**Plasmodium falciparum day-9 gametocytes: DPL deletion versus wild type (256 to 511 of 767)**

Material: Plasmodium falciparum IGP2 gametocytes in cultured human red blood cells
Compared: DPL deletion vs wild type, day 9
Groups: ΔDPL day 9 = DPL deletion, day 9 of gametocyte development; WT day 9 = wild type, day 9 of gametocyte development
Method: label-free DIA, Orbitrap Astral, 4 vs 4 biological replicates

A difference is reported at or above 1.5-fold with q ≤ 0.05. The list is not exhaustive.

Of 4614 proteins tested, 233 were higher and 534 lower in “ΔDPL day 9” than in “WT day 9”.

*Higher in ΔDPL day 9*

| gene | accession | name | fold |
| --- | --- | --- | --- |
| PF3D7_1200200 | Q8I642 | Rifin | 1.6x |
| PF3D7_1138000 | Q8IHY4 | Sox C-terminal domain-containing protein | 1.6x |
| PF3D7_1128200 | Q8II81 | Multiprotein-bridging factor 1, putative | 1.6x |
| PF3D7_0907000 | C0H523 | Uncharacterized protein | 1.6x |
| PF3D7_1456500 | Q8IKR4 | SCD domain-containing protein | 1.6x |
| PF3D7_1141000 | Q8IHV5 | Uncharacterized protein | 1.6x |
| PF3D7_0909100 | C0H528 | Uncharacterized protein | 1.6x |
| PF3D7_0408300 | Q9U0K3 | Zinc finger Ran-binding domain-containing protein 2 | 1.6x |
| PF3D7_0509300 | A0A5K1K9E3 | Uncharacterized protein | 1.6x |
| PF3D7_1474900 | Q8IK89 | Trailer hitch homolog, putative | 1.6x |
| PF3D7_0720100 | Q8IBQ1 | Pre-rRNA-processing protein ESF2, putative | 1.6x |
| PF3D7_1136300 | Q8II01 | Tudor staphylococcal nuclease | 1.6x |
| PF3D7_1449900 | Q8IKX6 | Uncharacterized protein | 1.6x |
| PF3D7_1201800 | Q8I627 | Cytochrome c oxidase assembly protein COX19, putative | 1.6x |
| PF3D7_0522900 | Q8I3N4 | Zinc finger protein, putative | 1.6x |
| PF3D7_1403200 | C6S3H3 | Uncharacterized protein | 1.6x |
| PF3D7_1369300 | Q8ID17 | Uncharacterized protein | 1.6x |
| PF3D7_0825500 | Q8IB88 | Protein KRI1, putative | 1.6x |
| PF3D7_1318900 | Q8IEC7 | Uncharacterized protein | 1.6x |
| PF3D7_0407300 | Q9U0L3 | Transcription factor, putative | 1.6x |
| PF3D7_0208200 | O96169 | KRR1 small subunit processome component | 1.6x |
| PF3D7_1317600 | C0H5C1 | Uncharacterized protein | 1.6x |
| PF3D7_1209300 | Q7KQK4 | Telomere repeat-binding zinc finger protein | 1.6x |
| PF3D7_1026300 | Q8IJD8 | Uncharacterized protein | 1.6x |
| PF3D7_1030800 | Q8IJ97 | Calmodulin | 1.6x |
| PF3D7_1351800.1 | A0A143ZVD1 | Glutaredoxin domain-containing protein | 1.6x |
| PF3D7_0913800 | Q8I314 | Uncharacterized protein | 1.6x |
| PF3D7_0109850 | B9ZSI8 | dolichol kinase | 1.6x |
| PF3D7_1119900 | Q8IIG8 | Protein transport protein SEC16, putative | 1.6x |
| PF3D7_0813000 | A0A5K1K7Z9 | Uncharacterized protein | 1.6x |
| PF3D7_0525200 | Q8I3L3 | Structural maintenance of chromosomes protein 6, putative | 1.6x |
| PF3D7_1123800 | Q8IIC5 | Structural maintenance of chromosomes protein 5 | 1.6x |
| PF3D7_0716200 | Q8IBT8 | PDCD2 domain-containing protein, putative | 1.6x |
| PF3D7_0918600 | Q8I2W7 | DNA 3'-5' helicase | 1.6x |
| PF3D7_0513700 | A0A5K1K8W5 | Secreted ookinete protein, putative | 1.6x |
| PF3D7_0809200 | Q8IAS8 | histone acetyltransferase | 1.6x |
| PF3D7_1116000 | Q8IIK5 | Rhoptry neck protein 4 | 1.6x |
| PF3D7_1207100 | Q8I5X4 | Small subunit rRNA processing factor, putative | 1.6x |
| PF3D7_1038400 | Q8I6U6 | Gametocyte-specific protein | 1.6x |
| PF3D7_0921900 | Q8I2T4 | Uncharacterized protein | 1.6x |
| PF3D7_0414600 | Q8I1U2 | Acylated pleckstrin-homology domain-containing protein, putative | 1.6x |
| PF3D7_1027300 | Q8IJD0 | Peroxiredoxin | 1.6x |
| PF3D7_1305000 | Q8IER6 | MCL1 domain-containing protein, putative | 1.6x |
| PF3D7_1463900 | Q8IKJ8 | EF-hand calcium-binding domain-containing protein, putative | 1.6x |
| PF3D7_1461500 | C6S3J7 | Meiotic nuclear division protein 1, putative | 1.6x |
| PF3D7_0501600 | Q8I484 | Rhoptry-associated protein 2 | 1.6x |
| PF3D7_0216600 | O96245 | MtN3-like protein | 1.6x |
| PF3D7_0417000 | Q8I1R8 | Uncharacterized protein | 1.6x |
| PF3D7_0517500 | C0H4E3 | UTP-monosaccharide-1-phosphate uridylyltransferase | 1.6x |
| PF3D7_0219900 | O96274 | Uncharacterized protein | 1.6x |
| PF3D7_0621800 | C6KT55 | Nascent polypeptide-associated complex subunit alpha, putative | 1.6x |
| PF3D7_1344400 | A0A143ZVC8 | Uncharacterized protein | 1.6x |
| PF3D7_1426100 | Q8ILK2 | Nascent polypeptide-associated complex subunit beta | 1.6x |
| PF3D7_1354100 | Q8IDG0 | Uncharacterized protein | 1.6x |
| PF3D7_1231800 | Q8I5A3 | Asparagine-rich protein, putative | 1.6x |
| PF3D7_1133400 | Q7KQK5 | Apical membrane antigen 1 | 1.6x |
| PF3D7_1118100 | Q8III7 | AP complex subunit sigma | 1.6x |
| PF3D7_1440400 | Q8IL66 | Zinc finger protein, putative | 1.6x |
| PF3D7_0712800 | Q8IBW8 | Erythrocyte membrane protein 1, PfEMP1 | 1.6x |
| PF3D7_1408500 | Q8IM11 | Uncharacterized protein | 1.6x |
| PF3D7_1455500 | Q8IKS3 | AP-1 complex subunit gamma, putative | 1.6x |
| PF3D7_1414700 | Q8ILU9 | ubiquitinyl hydrolase 1 | 1.6x |
| PF3D7_0709500 | Q8IBZ4 | Uncharacterized protein | 1.6x |
| PF3D7_0614900 | C6KSZ0 | Uncharacterized protein | 1.6x |
| PF3D7_1328600 | C0H5E7 | Uncharacterized protein | 1.6x |
| PF3D7_1243500 | A0A144A0N0 | Vacuolar-sorting protein SNF7, putative | 1.6x |
| PF3D7_1307900 | Q8IEN6 | Tripartite motif protein, putative | 1.6x |
| PF3D7_1112400 | Q8IIN9 | CST complex subunit STN1 | 1.6x |
| PF3D7_1338700 | A0A5K1K8M0 | Uncharacterized protein | 1.5x |
| PF3D7_0504700 | Q8I455 | Centrosomal protein CEP120, putative | 1.5x |
| PF3D7_0106400 | Q8I278 | Pre-rRNA-processing protein TSR2, putative | 1.5x |
| PF3D7_1125800 | Q8IIA6 | Kelch domain-containing protein, putative | 1.5x |
| PF3D7_1404500 | Q8IM49 | rRNA biogenesis protein RRP5, putative | 1.5x |
| PF3D7_1365600 | Q8ID53 | DNA topoisomerase 6 subunit B, putative | 1.5x |
| PF3D7_1202600 | A0A144A0J9 | Ribosome quality control complex subunit 2 | 1.5x |
| PF3D7_0916900 | Q8I2Y4 | Zinc finger protein, putative | 1.5x |
| PF3D7_1145100 | Q8IHR6 | Coatomer subunit gamma | 1.5x |
| PF3D7_0416200 | Q8I1S5 | Uncharacterized protein | 1.5x |
| PF3D7_1124500 | Q8IIB8 | Pyruvate dehydrogenase E1 component subunit alpha | 1.5x |
| PF3D7_1131300 | Q8II51 | Uncharacterized protein | 1.5x |
| PF3D7_0827700 | Q8IBA9 | Magnesium transporter, putative | 1.5x |
| PF3D7_1250100 | Q8I4T3 | Osmiophilic body protein G377 | 1.5x |
| PF3D7_0704400 | Q8IC26 | Phosphoinositide-binding protein, putative | 1.5x |
| PF3D7_1225400 | Q8I5G3 | rRNA-processing protein, putative | 1.5x |
| PF3D7_1026000 | Q8IJE1 | Uncharacterized protein | 1.5x |
| PF3D7_0914100 | C0H536 | Uncharacterized protein | 1.5x |
| PF3D7_0618600 | C6KT26 | Rhomboid-like protease | 1.5x |
| PF3D7_1301400 | Q8IEJ2 | Uncharacterized protein | 1.5x |
| PF3D7_1109400 | Q8IIR2 | Essential nuclear protein 1, putative | 1.5x |
| PF3D7_0803100 | Q8IAN1 | U3 small nucleolar RNA-associated protein 14, putative | 1.5x |
| PF3D7_1320700 | Q8IEA7 | Uncharacterized protein | 1.5x |
| PF3D7_0109700 | Q8I247 | rRNA biogenesis protein RRP36 | 1.5x |
| PF3D7_0422800 | C0H4C0 | Serpentine receptor, putative | 1.5x |
| PF3D7_0621400 | C6KT52 | Inner membrane complex protein 1j, putative | 1.5x |
| PF3D7_0812220 | A0A143ZZW7 | GTPase, putative | 1.5x |
| PF3D7_0531300 | Q8I3F5 | Uncharacterized protein | 1.5x |
| PF3D7_1461100 | Q8IKM1 | Uncharacterized protein | 1.5x |
| PF3D7_1005100 | Q8IJY7 | U3 small nucleolar RNA-associated protein 25, putative | 1.5x |
| PF3D7_0405100 | C0H489 | Protein transport protein Sec24B, putative | 1.5x |
| PF3D7_0315000 | O97265 | Zinc finger protein, putative | 1.5x |
| PF3D7_0320800 | O97285 | RNA helicase | 1.5x |
| PF3D7_0530900 | Q8I3F9 | Formin 1 | 1.5x |
| PF3D7_0616600 | C6KT07 | Homologous recombination OB-fold protein OB-fold domain-containing protein | 1.5x |
| PF3D7_1329500 | A0A5K1K8J1 | Uncharacterized protein | 1.5x |
| PF3D7_1349000 | C0H5H8 | Uncharacterized protein | 1.5x |
| PF3D7_1205400 | Q8I5Z1 | Kelch domain-containing protein, putative | 1.5x |

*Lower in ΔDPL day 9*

| gene | accession | protein name | fold |
| --- | --- | --- | --- |
| PF3D7_1466600 | Q8IKH1 | Enkurin domain-containing protein, putative | 5.9x |
| PF3D7_0508400 | Q8I419 | CFA20 domain-containing protein | 5.8x |
| PF3D7_1367200 | C0H5L0 | CLAMP domain-containing protein, putative | 5.8x |
| PF3D7_0607100 | C6KSR9 | MYND-type zinc finger protein, putative | 5.7x |
| PF3D7_1215500 | C6S3K6 | RIIa domain-containing protein | 5.6x |
| PF3D7_0603900 | C6KSN7 | Uncharacterized protein | 5.6x |
| PF3D7_0203600 | O96137 | Uncharacterized protein | 5.6x |
| PF3D7_1468000 | Q8IKF7 | Uncharacterized protein | 5.5x |
| PF3D7_1137700 | Q8IHY7 | Calcium-binding protein, putative | 5.5x |
| PF3D7_0624900 | C6KT85 | GAS8-like protein, putative | 5.4x |
| PF3D7_0408200 | Q9U0K4 | Uncharacterized protein | 5.4x |
| PF3D7_1336300 | Q8IDW8 | Uncharacterized protein | 5.4x |
| PF3D7_1475700 | Q8IK81 | Tubulin epsilon chain, putative | 5.4x |
| PF3D7_0932900 | Q8I2I7 | Uncharacterized protein | 5.4x |
| PF3D7_1218700 | Q8I5M1 | Uncharacterized protein | 5.3x |
| PF3D7_1347000 | Q8IDM8 | WD repeat-containing protein 92, putative | 5.3x |
| PF3D7_1038300 | A0A144A0B2 | Leucine-rich repeat protein | 5.3x |
| PF3D7_0213600 | A0A143ZWS3 | Uncharacterized protein | 5.2x |
| PF3D7_1143700 | Q8IHS8 | Uncharacterized protein | 5.2x |
| PF3D7_1457800 | Q8IKQ2 | Uncharacterized protein | 5.2x |
| PF3D7_0525900 | C0H4G2 | non-specific serine/threonine protein kinase | 5.1x |
| PF3D7_1134900 | Q8II15 | Uncharacterized protein | 5.1x |
| PF3D7_1242400 | Q8I505 | GAS8-like protein, putative | 5x |
| PF3D7_1110800 | C6S3E9 | Calmodulin binding protein | 5x |
| PF3D7_1413100 | Q8ILW3 | Uncharacterized protein | 4.9x |
| PF3D7_1215700 | Q8I5Q0 | Uncharacterized protein | 4.9x |
| PF3D7_0111000 | Q8I235 | Kinesin-like protein KIN-8B | 4.9x |
| PF3D7_1429900 | Q8ILG5 | DNA 3'-5' helicase | 4.8x |
| PF3D7_1004100 | Q8IJZ6 | Uncharacterized protein | 4.8x |
| PF3D7_1112600 | Q8IIN7 | ATPase, putative | 4.7x |
| PF3D7_1024400 | Q8IJG1 | Uncharacterized protein | 4.7x |
| PF3D7_0216900 | O96248 | Plasmodium RESA N-terminal domain-containing protein | 4.7x |
| PF3D7_0816300 | C0H4U8 | Generative cell specific-1/HAP2 domain-containing protein | 4.6x |
| PF3D7_0930200 | C0H576 | Leucine-rich repeat protein | 4.6x |
| PF3D7_0626500 | C6KTA1 | Uncharacterized protein | 4.6x |
| PF3D7_0322800 | Q9NF98 | Uncharacterized protein | 4.6x |
| PF3D7_1105200 | Q8IIV0 | WD repeat-containing protein WRAP73, putative | 4.6x |
| PF3D7_1440100 | Q8IL69 | Rad21/Rec8-like protein N-terminal domain-containing protein | 4.6x |
| PF3D7_1311100 | Q8IEK6 | Meiosis-specific nuclear structural protein 1 | 4.5x |
| PF11_0455 | Q8IHS4 | Coiled-coil domain-containing protein PF3D7_1144200 | 4.5x |
| PF3D7_1408800 | Q8IM08 | Uncharacterized protein | 4.5x |
| PF3D7_1471900 | A0A144A5C9 | Calpain catalytic domain-containing protein | 4.5x |
| ORC1 | Q8I615 | Origin recognition complex subunit 1 | 4.5x |
| PF3D7_1403000 | Q8IM61 | Uncharacterized protein | 4.5x |
| PF3D7_0912600 | Q8I326 | Uncharacterized protein | 4.5x |
| PF3D7_1229900.1 | A0A144A2M6 | Dynein regulatory complex subunit 7 MORN domain-containing protein | 4.4x |
| PF3D7_0501700 | Q8I483 | Anaphase-promoting complex subunit 3, putative | 4.4x |
| PF3D7_1314800 | Q8IEG7 | Ubiquitin-like protein, putative | 4.3x |
| PF3D7_1236600 | Q8I557 | P25-alpha family protein, putative | 4.3x |
| PF3D7_0822400 | C0H4W9 | Uncharacterized protein | 4.2x |
| PF3D7_0417600 | Q8I1R1 | Uncharacterized protein | 4.2x |
| PF3D7_1474200 | Q8IK96 | Uncharacterized protein | 4.2x |
| PF3D7_1130800 | Q8II56 | Armadillo repeat protein PF16, putative | 4.2x |
| PF3D7_1029900 | Q8IJA6 | Origin recognition complex subunit 3 | 4.2x |
| PF3D7_0714400 | Q8IBV3 | Calmodulin, putative | 4.2x |
| ORC5 | O96237 | Origin recognition complex subunit 5 | 4.1x |
| PF3D7_1123200 | Q8IID1 | Leucine-rich repeat protein | 4.1x |
| PF3D7_1444600 | C6S3I7 | Uncharacterized protein | 4.1x |
| PF3D7_1408400 | Q8IM12 | FANCJ-like helicase, putative | 4x |
| PF3D7_0320600 | Q9NFA1 | Uncharacterized protein | 4x |
| AKLP2 | C0H582 | Inactive adenylate kinase | 4x |
| PF3D7_1039700 | Q8IJ11 | Pfmc-2TM Maurer's cleft two transmembrane protein | 4x |
| PF3D7_1334100 | A0A5K1K8V1 | Origin recognition complex subunit 1 | 4x |
| PF3D7_1322300 | A0A5K1K8R9 | BRCT domain-containing protein | 4x |
| PF3D7_0923700 | C0H554 | Uncharacterized protein | 3.9x |
| PF3D7_1469900 | Q8IKD8 | Protein MGET | 3.9x |
| PF3D7_0114100 | B9ZSJ3 | Pfmc-2TM Maurer's cleft two transmembrane protein | 3.9x |
| PF3D7_0205000 | O96146 | Uncharacterized protein | 3.9x |
| PF3D7_1245600 | Q8I4X5 | Kinesin, putative | 3.8x |
| PF3D7_1207000 | Q8I5X5 | Uncharacterized protein | 3.8x |
| PF3D7_1435100 | Q8ILB3 | Ribonuclease H2 subunit B, putative | 3.8x |
| PF3D7_1113900 | Q7KQK7 | Mitogen-activated protein kinase | 3.8x |
| PF3D7_0205300 | O96148 | Uncharacterized protein | 3.8x |
| PF3D7_0705300 | Q8IC17 | Origin recognition complex subunit 2 | 3.7x |
| PF3D7_0623900 | C6KT75 | Ribonuclease | 3.7x |
| PF3D7_0312200 | O77346 | Tetratricopeptide repeat protein, putative | 3.6x |
| PF3D7_1112700 | Q8IIN6 | Uncharacterized protein | 3.6x |
| PF3D7_1473300 | Q8IKA5 | CKK domain-containing protein, putative | 3.5x |
| PF3D7_1249200 | A0A144A0N6 | Uncharacterized protein | 3.5x |
| PF3D7_1437200 | Q8IL94 | Ribonucleoside-diphosphate reductase | 3.5x |
| PF3D7_1328000 | A0A5K1K950 | Inner centromere protein ARK-binding domain-containing protein | 3.5x |
| PF3D7_1327900 | A0A143ZX69 | Uncharacterized protein | 3.5x |
| PF3D7_0219600 | O96271 | Replication factor C subunit 1 | 3.4x |
| PF3D7_1433500 | Q8ILC8 | DNA topoisomerase 2 | 3.4x |
| PF3D7_1343400 | Q8IDQ5 | DNA repair protein RAD5, putative | 3.4x |
| PF3D7_1109200 | C6S3E7 | Dynein regulatory complex protein 10 | 3.3x |
| PF3D7_1357500 | Q8IDD0 | DNA helicase, putative | 3.3x |
| PF3D7_0728100 | Q8IBH6 | Anaphase-promoting complex subunit 1, putative | 3.2x |
| PF3D7_0521900 | Q8I3P4 | Uncharacterized protein | 3.2x |
| PF3D7_1433800 | Q8ILC5 | Uncharacterized protein | 3.2x |
| PF3D7_1120900 | Q8IIF8 | Heat shock factor-binding protein 1 | 3.2x |
| PF3D7_0928150 | A0A5K1K9E6 | Uncharacterized protein | 3.2x |
| PF3D7_1421300 | Q8ILN7 | Uncharacterized protein | 3.2x |
| PF3D7_0915200 | Q8I300 | Ribonuclease H2 subunit C, putative | 3.2x |
| PF3D7_1463200 | Q8IKK4 | Replication factor C subunit 3, putative | 3.2x |
| PF3D7_1241700 | Q8I512 | Replication factor C subunit 4, putative | 3.2x |
| PF3D7_1401900 | Q8IM70 | Leucine-rich repeat protein | 3.2x |
| PF3D7_0706700 | C0H4L8 | DNA mismatch repair protein MSH2, putative | 3.1x |
| PF3D7_0503200 | Q8I469 | ATPase AAA-type core domain-containing protein | 3.1x |
| PF3D7_1223000 | Q8I5I5 | Uncharacterized protein | 3.1x |
| PF3D7_1143500 | Q8IHT1 | Regulator of chromosome condensation | 3.1x |
| PF3D7_0809600 | C0H4T3 | separase | 3x |
| PF3D7_0502600 | C0H4C1 | Uncharacterized protein | 3x |
| PFI0570w | Q8I335 | Translation factor GUF1 homolog, mitochondrial | 3x |
| PF3D7_1140500 | Q8IHW0 | Myosin K, putative | 3x |
| PF3D7_0218000 | O96260 | Replication factor C subunit 2, putative | 3x |
| PF3D7_0926300 | C0H563 | Protein kinase, putative | 3x |
| PF3D7_0114500 | Q8I2D5 | Uncharacterized protein | 2.9x |
| PF3D7_1010500 | Q8IJU0 | Ankyrin-repeat protein, putative | 2.9x |
| PF3D7_1003900 | Q8IJZ8 | Dynein attachment factor N-terminal domain-containing protein | 2.9x |
| PF3D7_0630300 | C6KTD8 | DNA-directed DNA polymerase | 2.9x |
| PF3D7_1144400 | Q8IHS3 | Uncharacterized protein | 2.9x |
| PF3D7_1131200 | Q8II52 | Uncharacterized protein | 2.9x |
| PF3D7_1326600 | A0A5K1K8I1 | Uncharacterized protein | 2.9x |
| CDPK4 | Q8IBS5 | Calcium-dependent protein kinase 4 | 2.9x |
| PF3D7_1132300 | Q8II42 | CST complex subunit STN1 | 2.9x |
| PF3D7_1111100 | Q8IIQ1 | Replication factor C subunit 5, putative | 2.9x |
| PF3D7_1234400 | Q8I578 | Microgamete surface protein MiGS, putative | 2.9x |
| PF3D7_1234300 | Q8I579 | DNA polymerase II subunit 2 | 2.8x |
| PF3D7_1403300 | Q8IM60 | Tetratricopeptide repeat protein, putative | 2.8x |
| PF3D7_1145900 | A0A144A1Q0 | Uncharacterized protein | 2.8x |
| PF3D7_1345400 | A0A5K1K9F6 | Uncharacterized protein | 2.8x |
| PF3D7_1136000 | Q8II04 | Uncharacterized protein | 2.8x |
| PF3D7_0307300 | O97251 | Microtubule-associated protein RP/EB family, putative | 2.8x |
| PF3D7_0320400 | O97283 | Oocyst capsule protein Cap380 | 2.8x |
| PF3D7_0111300 | Q8I233 | P-loop containing nucleoside triphosphate hydrolase, putative | 2.7x |
| PF3D7_1418300 | Q8ILR3 | Calmodulin, putative | 2.7x |
| PF3D7_0713500 | Q8IBW2 | Uncharacterized protein | 2.7x |
| PF3D7_0824200 | C0H4X4 | Uncharacterized protein | 2.7x |
| PF3D7_1100800 | Q8IIY8 | Pfmc-2TM Maurer's cleft two transmembrane protein | 2.7x |
| PF13_0326 | Q8ID92 | Cofilin/actin-depolymerizing factor homolog 2 | 2.7x |
| PF3D7_1415000 | Q8ILU6 | Uracil-DNA glycosylase | 2.6x |
| PF3D7_1442100 | C6S3I6 | Replication factor A protein 3, putative | 2.6x |
| PF3D7_0317500 | O77382 | Kinesin-5 | 2.6x |
| PF3D7_0726300 | Q8IBJ3 | DNA mismatch repair protein PMS1, putative | 2.6x |
| PF3D7_1359200 | Q8IDB5 | High mobility group protein B4, putative | 2.6x |
| PF3D7_0718600 | A0A143ZXK1 | Uncharacterized protein | 2.6x |
| PF3D7_1418100 | Q8ILR5 | Liver specific protein 1, putative | 2.6x |
| PF3D7_0313600 | O77337 | Uncharacterized protein | 2.6x |
| PF3D7_1308100 | Q8IEN4 | CCAAT-binding transcription factor, putative | 2.6x |
| PF3D7_1474400 | Q8IK94 | Uncharacterized protein | 2.5x |
| PF3D7_0107000.1 | Q8I272 | Centrin-1 | 2.5x |
| PF3D7_0311900 | O77348 | Heptatricopeptide repeat-containing protein, putative | 2.5x |
| PF3D7_1010900 | Q8IJT6 | PIH1 N-terminal domain-containing protein | 2.5x |
| PF3D7_0709400 | Q8IBZ5 | Cg7 protein | 2.5x |
| PF3D7_1425600 | Q8ILK7 | Zinc finger protein, putative | 2.5x |
| PF3D7_1241200 | Q8I517 | Uncharacterized protein | 2.5x |
| PF3D7_1325200 | Q8IE66 | L-lactate dehydrogenase | 2.5x |
| AK2 | Q8IB06 | Adenylate kinase 2 | 2.5x |
| PF3D7_0904800 | Q8I3A1 | Replication protein A1, small | 2.5x |